== Arabidopsis thaliana PGD2, 6-phosphogluconate dehydrogenase, decarboxylating 2 ==

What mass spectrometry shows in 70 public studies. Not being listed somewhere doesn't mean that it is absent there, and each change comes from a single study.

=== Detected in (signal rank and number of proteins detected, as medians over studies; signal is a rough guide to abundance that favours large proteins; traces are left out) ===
* root — #340 of 4800 (7 studies, 140 to 1200)
* leaf epidermis (Arabidopsis thaliana with Fusarium graminearum) — #300 of 3600 (1 study)
* whole plant — #410 of 4600 (5 studies, 240 to 1500)
* cell suspension culture — #440 of 4800 (1 study)
* seedling (Arabidopsis thaliana with Actinacidiphila cocklensis) — #330 of 2400 (1 study)
* seedling (Arabidopsis thaliana with Actinacidiphila bryophytorum) — #360 of 2400 (1 study)
* seed — #290 of 1400 (3 studies, 160 to 490)
* leaf epidermis — #490 of 3700 (1 study)
* mature pollen — #500 of 3700 (1 study)
* seedling — #620 of 3800 (19 studies, middle half 320 to 810)
* leaf trichomes — #340 of 940 (1 study)
* dry seed — #600 of 2800 (1 study)
* cultured cells — #690 of 3500 (3 studies, 310 to 1100)
* leaf — #680 of 2300 (16 studies, middle half 580 to 790)
* shoot — #960 of 4400 (5 studies, 620 to 1600)
* rosette — #910 of 3100 (4 studies, 450 to 1200)
* embryo — #860 of 1900 (1 study)

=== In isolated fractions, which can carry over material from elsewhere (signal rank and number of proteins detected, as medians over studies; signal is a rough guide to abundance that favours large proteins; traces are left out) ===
* hypocotyl, cytosol — #90 of 2900 (1 study)
* seed, polysomes — #310 of 5300 (1 study)
* cotyledon, soluble fraction — #230 of 1800 (1 study)
* seed, monosomes — #530 of 6300 (1 study)
* inflorescence, nuclei-enriched extract — #540 of 3200 (1 study)
* cell suspension culture, soluble fraction — #740 of 6000 (1 study)
* leaf, ammonium sulfate fraction — #390 of 1300 (1 study)
* leaf, membranes — #740 of 2600 (1 study)
* root, plasma membrane — #1400 of 4800 (1 study)

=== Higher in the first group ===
* G. diazotrophicus PAL5 volatiles (21 days) vs no volatiles, in roots of Arabidopsis thaliana seedlings: 2-fold (n=3)
* 150 mM NaCl for 2 days vs untreated, in Col-0, in seedlings of Arabidopsis thaliana Col-0: 1.7-fold (n=3)
* nitrogen starvation vs control with nitrogen, in Arabidopsis thaliana Col-0 plants: 1.8-fold (n=4)
* nitrogen starvation vs control with nitrogen, in atg5 knockout, in Arabidopsis thaliana plants: 1.9-fold (n=4)
* nitrogen starvation vs control with nitrogen, in atg7 knockout, in Arabidopsis thaliana plants: 1.7-fold (n=4)
* nitrogen starvation vs control with nitrogen, in atg8 nine-gene mutant, in Arabidopsis thaliana plants: 1.7-fold (n=4)

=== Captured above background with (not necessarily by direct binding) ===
* 3HA-FBW2 pull-down in ago1-27 mutant vs Col-0 control, in anti-HA immunoprecipitates from Arabidopsis thaliana seedlings: quantified only in FBW2 in ago1-27 (n=4)

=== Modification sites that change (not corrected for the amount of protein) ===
* K90 ubiquitination (K-ε-GG) (Q9FWA3): dexamethasone (10 µM, 6 h, VND7 induction) vs mock, in VND7-VP16-GR line, in 10-day-old Arabidopsis thaliana seedlings: 2.3-fold lower (n=4)